Title: Choroid/RPE sphingolipids in aged mice returned from a serine/glycine-depleted diet to a control diet

Male C57BL/6J mice were kept on a serine/glycine-depleted diet for 12 months. Some were then returned to a standard control diet for 4 months and compared with mice that stayed on the depleted diet. Choroid/RPE sphingolipids were profiled by targeted LC-MS/MS, including the atypical 1-deoxysphingolipids that form from alanine when serine is limiting.

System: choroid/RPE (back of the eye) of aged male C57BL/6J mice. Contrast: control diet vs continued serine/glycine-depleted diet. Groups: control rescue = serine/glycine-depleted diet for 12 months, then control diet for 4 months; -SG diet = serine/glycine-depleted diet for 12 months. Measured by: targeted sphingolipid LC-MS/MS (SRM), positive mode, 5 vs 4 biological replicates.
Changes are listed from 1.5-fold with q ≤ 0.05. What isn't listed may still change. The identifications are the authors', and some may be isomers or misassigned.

Of 40 compounds compared, none was higher and 4 lower in “control rescue” than in “-SG diet”.

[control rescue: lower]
Cer 18:0;O/18:0: 2.7×, 5/5 agree, q=0.02; Cer 18:0;O/20:0: 2.6×, 5/5 agree, q=0.02; 1-Deoxysphinganine: 2.4×, 5/5 agree, q=0.04; Cer 18:0;O/22:0: 2.4×, 5/5 agree, q=0.05.

The lower rows are 1-deoxysphinganine and deoxydihydroceramides with 18:0, 20:0 and 22:0 chains, each down roughly two- to threefold.